**Hnrnph3, Heterogeneous nuclear ribonucleoprotein H3, Mus musculus**

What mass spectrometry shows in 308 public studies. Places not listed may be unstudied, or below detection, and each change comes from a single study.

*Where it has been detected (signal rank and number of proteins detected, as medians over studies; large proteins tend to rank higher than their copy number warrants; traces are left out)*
• astrocytes	no. 220 of 6200 (1 study)
• pancreatic epithelial cells	no. 350 of 5400 (1 study)
• microglia	no. 570 of 5800 (4 studies, 290 to 1000)
• intestinal crypts	no. 540 of 4100 (1 study)
• neural progenitor cells	no. 560 of 3700 (2 studies, 560 to 570)
• retinal progenitor cells	no. 660 of 4700 (1 study)
• forebrain	no. 890 of 7600 (1 study)
• cerebral microvessels	no. 500 of 2300 (1 study)
• retina	no. 610 of 3100 (7 studies, 500 to 1100)
• primary neurons	no. 1100 of 9200 (1 study)
• cortical neurons	no. 960 of 6000 (5 studies, 570 to 2200)
• cortical cultures	no. 680 of 2700 (2 studies, 290 to 1100)
• head	no. 1000 of 5800 (1 study)
• neocortex	no. 970 of 5100 (1 study)
• type II pneumocytes	no. 560 of 1600 (1 study)
• cortical cultures (Mus musculus with Human alphaherpesvirus 1)	no. 920 of 4100 (1 study)
• somites	no. 1200 of 7500 (1 study)
• testis	no. 1200 of 6600 (4 studies, 1100 to 1200)
• embryonic cerebral cortex	no. 1100 of 6200 (2 studies, 460 to 1800)
• embryo	no. 1100 of 5700 (1 study)
• mesangial cells	no. 870 of 3500 (1 study)
• anterior presomitic mesoderm	no. 1400 of 7500 (1 study)
• glomerular endothelial cells	no. 1000 of 4000 (1 study)
• posterior presomitic mesoderm	no. 1400 of 7400 (1 study)
• NSC-34 cells	no. 1300 of 6300 (1 study)
• kidney glomerulus	no. 1600 of 8800 (1 study)
• marginal zone B cells	no. 1200 of 4900 (1 study)
• splenic marginal zone B cells	no. 1200 of 4900 (1 study)
• lens fiber cells	no. 840 of 2300 (1 study)
• tail tendon	no. 860 of 2300 (1 study)
• hematopoietic stem cells	no. 620 of 1200 (1 study)
• aorta	no. 1200 of 4400 (3 studies, 1100 to 2700)
• right ventricle	no. 1300 of 4900 (1 study)
• hematopoietic progenitor cells	no. 1500 of 6600 (1 study)
• glomerulus	no. 1400 of 5300 (2 studies, 820 to 1900)
• mIMCD-3 cells	no. 1300 of 4700 (1 study)
• neural stem cells	no. 970 of 2400 (2 studies, 940 to 1000)
• spinal cord stem cell cultures	no. 1400 of 4900 (1 study)
• podocytes	no. 1500 of 5500 (2 studies, 930 to 2100)
• superior mesenteric artery	no. 1000 of 2400 (1 study)
• glomeruli	no. 2000 of 9700 (1 study)
• intestinal epithelial cells	no. 1800 of 7300 (1 study)
• pancreatic islets	no. 1600 of 5700 (4 studies, 830 to 2100)
• intestine	no. 1900 of 7600 (3 studies, 1200 to 2700)
• cortical projection neurons	no. 830 of 1400 (1 study)
• blood progenitor cells	no. 2000 of 8300 (1 study)
• induced regulatory T cells	no. 1400 of 3800 (1 study)
• thoracic aorta	no. 2000 of 7900 (1 study)
• cerebellum	no. 1700 of 6000 (5 studies, 810 to 1800)
• bone marrow	no. 2000 of 7600 (2 studies, 540 to 3500)
• CD4+ T cells	no. 1900 of 7100 (6 studies, 1700 to 2900)
• oocytes	no. 1500 of 3900 (2 studies, 960 to 1900)
• thymus	no. 2100 of 8000 (1 study)
• preMegE bone marrow progenitors	no. 1500 of 4200 (1 study)
• triceps brachii muscle	no. 1100 of 2000 (1 study)
• B cells	no. 1900 of 6000 (3 studies, 760 to 2200)
• circle of Willis	no. 1500 of 4000 (1 study)
• morula	no. 1400 of 3300 (1 study)
• pre-B cells	no. 1400 of 3100 (1 study)
• fibroblasts	no. 2000 of 6400 (2 studies, 1500 to 2400)
• full-grown oocytes	no. 1600 of 4200 (1 study)
• kidney	no. 2100 of 6700 (8 studies, middle half 1800 to 2900)
• large intestine	no. 2200 of 7300 (1 study)
• lung	no. 2000 of 6000 (10 studies, middle half 1800 to 2400)
• forepaw	no. 1500 of 3500 (1 study)
• cecal submucosal edema	no. 1200 of 2100 (1 study)
• spleen B cells	no. 2000 of 5900 (2 studies, 1800 to 2200)
• cerebral cortex	no. 2100 of 6300 (7 studies, 1400 to 3200)
• pancreatic cancer cells	no. 2200 of 7100 (1 study)
• CD8+ T cells	no. 2100 of 6100 (8 studies, middle half 1800 to 2200)
• activated B cells	no. 2300 of 7800 (2 studies, 2000 to 2600)
• kidney medullary cells	no. 1700 of 4200 (1 study)
• bone marrow monocytes	no. 1700 of 4100 (1 study)
• brain	no. 2100 of 6000 (20 studies, middle half 1700 to 2400)
• stomach	no. 2400 of 7700 (3 studies, 2300 to 2500)
• small intestine	no. 2000 of 5200 (1 study)
• hippocampus	no. 2000 of 5500 (16 studies, middle half 1500 to 2300)
• liver sinusoidal endothelial cells	no. 2200 of 6500 (1 study)
• liver endothelial cells	no. 1800 of 4100 (1 study)
• olfactory bulb	no. 1700 of 3600 (3 studies, 1200 to 2200)
• brain endothelial cells	no. 1700 of 3700 (6 studies, 570 to 2200)
• striatum	no. 2000 of 5100 (5 studies, 1300 to 2900)
• back skin	no. 1700 of 3600 (1 study)
• kidney tubules	no. 2200 of 6100 (2 studies, 2200 to 2300)
• Hepa 1-6 cells	no. 2000 of 4500 (1 study)
• subcutaneous white adipose tissue	no. 2300 of 6100 (1 study)
• gastruloids	no. 2100 of 5000 (1 study)
• embryonic stem cells	no. 2100 of 5000 (10 studies, middle half 1600 to 2800)
• cortico-hippocampal neurons	no. 1900 of 4000 (1 study)
• peritoneal macrophages	no. 2400 of 6800 (1 study)
• alveolar type 2 cells	no. 1800 of 3700 (1 study)
• spinal cord neural stem cells	no. 2200 of 5400 (1 study)
• lung fibroblasts	no. 2500 of 7100 (1 study)
• naive CD4+ T cells	no. 1700 of 3100 (1 study)
• hepatoma cells	no. 2800 of 8600 (1 study)
• T cells	no. 2200 of 5100 (2 studies, 1900 to 2400)
• heart	no. 2100 of 4800 (13 studies, middle half 1500 to 2500)
• hypothalamus	no. 2400 of 6200 (4 studies, 1700 to 3400)
• NCU10K cells	no. 1800 of 3600 (1 study)
• cortical astrocytes	no. 2500 of 6500 (1 study)
• gonadal adipose tissue	no. 2500 of 6400 (1 study)
• dentate gyrus	no. 2100 of 4700 (1 study)
• naive CD8+ T cells	no. 2100 of 4700 (2 studies, 2000 to 2300)
• thalamus	no. 2900 of 8800 (1 study)
• colon	no. 2500 of 6100 (2 studies, 1800 to 3100)
• preCFU-E bone marrow progenitors	no. 2100 of 4400 (1 study)
• hippocampal neurons	no. 2700 of 7300 (2 studies, 2000 to 3400)
• mixed forebrain culture	no. 1800 of 3300 (1 study)
• mast cells	no. 2600 of 6600 (1 study)
• oocytes and preimplantation embryos	no. 1600 of 2600 (1 study)
• prefrontal cortex	no. 2400 of 5600 (4 studies, 1400 to 2500)
• splenic red pulp macrophages	no. 2600 of 6400 (1 study)
• proximal colon	no. 2500 of 5900 (1 study)
• ileum	no. 2500 of 6100 (1 study)
• spleen	no. 2800 of 7500 (5 studies, 1100 to 3000)
• blood basophils	no. 2000 of 3700 (1 study)
• muscle	no. 1900 of 3500 (1 study)
• cortex	no. 2100 of 4200 (1 study)
• distal colon	no. 2600 of 6000 (1 study)
• skin fibroblasts	no. 2500 of 5400 (1 study)
• primary myoblasts	no. 2400 of 5000 (2 studies, 2200 to 2600)
• skeletal muscle	no. 2100 of 3700 (3 studies, 1800 to 2700)
• peritoneal exudate cells	no. 2400 of 4700 (1 study)
• lung neutrophils	no. 2100 of 3800 (1 study)
• peritoneal mast cells	no. 2400 of 4700 (1 study)
• pluripotent stem cells	no. 2900 of 7000 (1 study)
• MIN6 cells	no. 2600 of 5600 (2 studies, 1800 to 3400)
• cytotoxic T cells	no. 2800 of 6300 (4 studies, 2000 to 2900)
• embryonic fibroblasts	no. 2800 of 6400 (11 studies, middle half 2300 to 3200)
• cardiomyocytes	no. 2600 of 5500 (1 study)
• cultured microglia	no. 3000 of 7000 (1 study)
• BV-2 cells	no. 3200 of 8100 (1 study)
• spermatogonia	no. 2400 of 4600 (1 study)
• small intestine epithelium	no. 2500 of 4900 (1 study)
• CGR8 cells	no. 2800 of 6000 (1 study)
• osteoclasts	no. 2100 of 3400 (1 study)
• Th17 cells	no. 2800 of 6000 (1 study)
• cultured hippocampal neurons	no. 2400 of 4400 (1 study)
• Th2 cells	no. 3100 of 7200 (2 studies, 1900 to 4300)
• bone marrow inflammatory monocytes	no. 3000 of 6700 (1 study)
• midbrain	no. 2700 of 5100 (1 study)
• Pfa1 cells	no. 2400 of 4100 (1 study)
• Hoxb8-derived neutrophils	no. 2300 of 3900 (1 study)
• spinal cord	no. 2100 of 3300 (1 study)
• lymph node T cells	no. 3200 of 7000 (1 study)
• spleen T cells	no. 2200 of 3300 (1 study)
• heart left ventricle	no. 2700 of 5100 (1 study)
• Hoxb8 progenitor cells	no. 2600 of 4800 (1 study)
• brown adipose tissue	no. 2800 of 5300 (1 study)
• AML cells	no. 3000 of 5600 (1 study)
• bone marrow neutrophils	no. 2600 of 4200 (1 study)
• lineage-negative bone marrow cells	no. 2500 of 4000 (1 study)
• NIH-3T3 cells	no. 3400 of 6800 (1 study)
• C2C12 cells	no. 3500 of 7200 (1 study)
• IMG microglial cells	no. 3700 of 7700 (2 studies, 3300 to 4000)
• mini-oocytes	no. 3300 of 6000 (1 study)
• bone marrow-derived macrophages	no. 3300 of 6200 (4 studies, 1600 to 5100)
• gastrocnemius muscle	no. 3000 of 4700 (2 studies, 2600 to 3400)
• pancreas	no. 3900 of 7900 (1 study)
• bEnd.3 cells	no. 3300 of 5600 (1 study)
• liver	no. 3500 of 5900 (24 studies, middle half 3200 to 3900)
• LLC cells	no. 3400 of 5500 (1 study)
• Ba/F3 cells	no. 3400 of 5300 (2 studies, 3100 to 3700)
• iKras PDAC cells	no. 3400 of 5100 (1 study)
• LM3 cells	no. 3600 of 5800 (1 study)
• MH22a cells	no. 3900 of 6300 (1 study)
• femur	no. 4200 of 6200 (1 study)
• forearm bone	no. 4300 of 6400 (1 study)
• adipose tissue	no. 4300 of 6500 (1 study)
• N9 microglia	no. 4300 of 6300 (1 study)
• ML-1 cells	no. 4600 of 7000 (1 study)

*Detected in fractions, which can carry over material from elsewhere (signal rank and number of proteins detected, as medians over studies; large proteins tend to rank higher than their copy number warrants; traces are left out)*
• leptotene/zygotene spermatocytes, chromatin	no. 50 of 1700 (1 study)
• pachytene/diplotene/diakinesis spermatocytes, chromatin	no. 65 of 2000 (1 study)
• brain, nucleus	no. 100 of 3100 (1 study)
• liver, nucleus	no. 250 of 2800 (1 study)
• pluripotent stem cells, chromatin	no. 520 of 5600 (1 study)
• brain, pericentric heterochromatin	no. 430 of 2800 (1 study)
• embryonic fibroblasts, chromatin gradient fraction 4	no. 430 of 1900 (1 study)
• brain microvessels, microvascular fragments	no. 970 of 9100 (1 study)
• embryonic stem cells, chromatin	no. 670 of 4200 (3 studies, 150 to 900)
• iKras PDAC cells, RNA-bound proteins (OOPS interface)	no. 500 of 2200 (1 study)
• mesothelial cells, membranes	no. 850 of 6000 (1 study)
• kidney, nuclear extract	no. 960 of 7200 (1 study)
• early differentiated embryonic stem cells, chromatin	no. 790 of 4200 (1 study)
• spinal cord, insoluble fraction	no. 820 of 3800 (1 study)
• epiblast stem cells, chromatin	no. 860 of 4000 (1 study)
• stem cells, chromatin	no. 1100 of 4300 (1 study)
• C2C12 cells, nucleus	no. 1300 of 5800 (1 study)
• lung, nuclear extract	no. 1500 of 7400 (1 study)
• pancreas, soluble fraction	no. 1100 of 4000 (1 study)
• cortical neuron soma, soma	no. 1400 of 5800 (1 study)
• embryonic stem cells, nucleus	no. 1600 of 6700 (1 study)
• liver, nuclear extract	no. 1700 of 6500 (1 study)

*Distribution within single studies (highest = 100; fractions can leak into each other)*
• brain 100, kidney 72, liver 48
• brain nucleus 100, liver nucleus 46, brain pericentric heterochromatin 18, liver pericentric heterochromatin 3
• microglia 100, BV-2 cells 8, cultured microglia 8
• brain 100, kidney 69, liver 50
• brain 100, heart 78, kidney 72, lung 72, down to bone marrow 30

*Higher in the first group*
• 72 h of epiblast-like cell induction vs untreated, in mouse embryonic stem cells (E14TG2a) differentiated towards epiblast-like cells: 1.9x (n=4)
• serum/LIF steady state vs 2iL ground state, in mouse E14Tg2a embryonic stem cells: 3.3x (n=3)
• epiblast-like stem cells (72 h) vs 2iL ground state, in mouse E14Tg2a embryonic stem cells: 2.5x (n=3)
• 2iL to serum/LIF for 7 days vs 2iL, in mouse E14Tg2a embryonic stem cells: 1.7x (n=3)
• epiblast-like cells (48 h differentiation) vs naive embryonic stem cells, both wild type, in epiblast-like cells differentiated for 48 h from mouse J1 embryonic stem cells vs naive mouse J1 embryonic stem cells cultured in 2i/LIF: 1.9x (n=3)
• 120 h vs 0 h, in mouse embryonic stem cell-derived gastruloids: 1.6x (n=3)
• Rbm20 P635L knock-in vs wild type, in NP-40 soluble fraction of left ventricles of 14-17 week old mice: 1.4x (n=6)
• unilateral ureteral obstruction vs sham operation, in kidney of adult mice: 2.8x (n=5)
• Ndufs4 knockout vs non-targeting control, in allograft tumors of mouse melanoma cells grown in C57BL/6 mice: 1.4x (n=4)

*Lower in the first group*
• high-fat diet vs normal chow diet, in aorta arch of adult male Ldlr-/- mice: 1.9x (n=5)
• angiotensin II infusion vs saline, in aorta segments of adult male Apoe-/- mice: 1.5x (n=48)
• LPS + IL-4 stimulation vs naive, in primary B cells from mouse lymph nodes, activated in culture: 2.2x (n=3)
• activated vs naive, in primary B cells from mouse lymph nodes: 1.7x (n=3)
• LPS and IL-4 (24 h) vs naive, in CD19+ B cells sorted from lymph nodes of adult C57BL/6 mice: 1.9x (n=3)
• anti-CD40 + IL-4 (40 h) vs naive, in B cells purified from lymph nodes of adult C57BL/6 mice: 1.7x (n=3)
• anti-IgM (40 h) vs naive, in B cells purified from lymph nodes of adult C57BL/6 mice: 1.6x (n=3)
• anti-IgM + anti-CD40 (40 h) vs naive, in B cells purified from lymph nodes of adult C57BL/6 mice: 2x (n=3)
• anti-IgM + anti-CD40 + IL-4 (40 h) vs naive, in B cells purified from lymph nodes of adult C57BL/6 mice: 2.1x (n=3)
• anti-IgM + IL-4 (40 h) vs naive, in B cells purified from lymph nodes of adult C57BL/6 mice: 2.3x (n=3)
• RDEB vs wild type, 3-4 weeks old, in forepaws of mice: 2.8x (n=3)
• hepatocyte Tsc1 knockout with RagA GTP vs wild type, in livers of adult female mice after 24 h fasting: 1.4x (n=4)
• bleomycin vs saline, in Vcan heterozygous mice, in lung tissue of mice: 2.2x (n=3)
• 32 °C vs 37 °C, both in 350 mOsm/l medium, in quiescent primary lung fibroblasts from mice, grown to confluence in culture: 1.5x (n=2)
• IgE and IL-4 vs untreated, in cultured primary mouse mast cells: 1.6x (n=4)
• IL-4 and IL-33 vs untreated, in cultured primary mouse mast cells: 1.7x (n=4)
• IgE, IL-4 and IL-33 vs untreated, in cultured primary mouse mast cells: 1.8x (n=4)
• 4F mini-oocytes (day 21) vs in vivo fully grown oocytes, in oocyte-like cells (mini-oocytes) induced in culture from mouse embryonic stem cells vs fully grown oocytes collected from ovaries of mice: 3.3x (n=3)
• 8F mini-oocytes (day 21) vs in vivo fully grown oocytes, in oocyte-like cells (mini-oocytes) induced in culture from mouse embryonic stem cells vs fully grown oocytes collected from ovaries of mice: 4x (n=3)
• postnatal day 15 vs day 10, in oocytes isolated from mouse ovaries: 1.6x (n=6)
• beta-cell Vps41 knockout vs floxed control, in pancreatic islets of female mice: 1.7x (n=3)
• beta-cell Atg7 knockout vs littermate control, in islets of Langerhans from young adult mice: 1.3x (n=3)
• rd10 retinal degeneration vs wild type, in retinas of young adult C57BL/6J mice raised in the dark until P28 then in cyclic light: 1.5x (n=6)

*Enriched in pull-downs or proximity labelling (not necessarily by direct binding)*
• UV cross-linked vs non-cross-linked, wild type, in RNA-bound peptides from brain cells of 12-week-old wild-type and R6/2 Huntington's disease model mice: 240x (n=5)
• UV cross-linked vs non-cross-linked, R6/2 model, in RNA-bound peptides from brain cells of 12-week-old wild-type and R6/2 Huntington's disease model mice: 150x (n=5)
• BMAL1 pull-down vs IgG control, ZT4, in chromatin immunoprecipitates from formaldehyde-crosslinked lung of C57BL/6N mice: 2.3x (n=3)
• CLOCK pull-down vs IgG control, ZT4, in chromatin immunoprecipitates from formaldehyde-crosslinked lung of C57BL/6N mice: 2.8x (n=3)
• 5'tRF-Glu(CTC) mimic pull-down vs scrambled RNA pull-down, in RNA pull-downs from mouse MIN6 insulinoma cells: 8.3x (n=4)

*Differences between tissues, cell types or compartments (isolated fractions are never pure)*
• pericentric heterochromatin vs whole nuclei, brain, in Mus musculus brain: 5x lower (n=3)
• brain capillary fraction vs whole brain lysate, in Mus musculus: 2.5x lower (n=4)
• isolated brain endothelial cells vs full brain tissue, in Mus musculus: 1.7x higher (n=4)
• BFP-positive vs reporter-negative cells, in FACS-sorted cells from mouse embryonic stem cell-derived gastruloids: 1.9x lower (n=3)
• RFP-positive vs reporter-negative cells, in FACS-sorted cells from mouse embryonic stem cell-derived gastruloids: 1.6x lower (n=3)
• kidney vs brain, in Mus musculus: 1.4x lower (n=2)
• kidney vs brain, in Mus musculus: 1.5x lower (n=2)
• kidney vs liver, ZT4, in Mus musculus nuclear extract: 2.4x higher (n=3)
• liver vs brain, in Mus musculus: 2.1x lower (n=2)
• pericentric heterochromatin vs whole nuclei, liver, in Mus musculus liver: 13x lower (n=3)
• liver vs brain, in Mus musculus: 2x lower (n=2)
• preCFU-E vs preMegE, both wild type, in Mus musculus: 1.8x lower (n=3)

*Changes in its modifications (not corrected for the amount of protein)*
• S298 phosphorylation (D3Z3N4): pilocarpine-induced status epilepticus vs mock treatment, both 4 h after, diazepam given to both, in hippocampus of adult male C57BL/6N mice: 1.9x higher (n=4)
• S298 phosphorylation (D3Z3N4): pilocarpine-induced status epilepticus vs mock treatment, both 24 h after, diazepam given to both, in hippocampus of adult male C57BL/6N mice: 1.9x higher (n=4)